## ZMO0564, Polyprenyl synthetase in Zymomonas mobilis

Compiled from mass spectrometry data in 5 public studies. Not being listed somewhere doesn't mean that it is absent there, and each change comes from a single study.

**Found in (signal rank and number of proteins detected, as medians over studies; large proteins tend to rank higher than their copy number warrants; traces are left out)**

* cultured cells | no. 820 of 1500 (5 studies, 710 to 880)

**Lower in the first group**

* cell pellets of Zymomonas mobilis ZM4 expressing Caulobacter crescentus glycosyl hydrolase GH3 | cellobiose-adapted growth vs glucose growth | 1.6× (n=3)
* extracellular fraction (culture supernatant) of Zymomonas mobilis ZM4 expressing Caulobacter crescentus glycosyl hydrolase GH3 | cellobiose-adapted growth vs glucose growth | 4× (n=3)
* extracellular fraction (culture supernatant) of Zymomonas mobilis ZM4 expressing Caulobacter crescentus glycosyl hydrolase GH3 | sucrose-adapted growth vs glucose growth | 3.8× (n=3)
* Zymomonas mobilis ZM4 cells grown in rich medium with glucose | aerobic vs anaerobic growth, rich medium, stationary phase | 1.5× (n=3)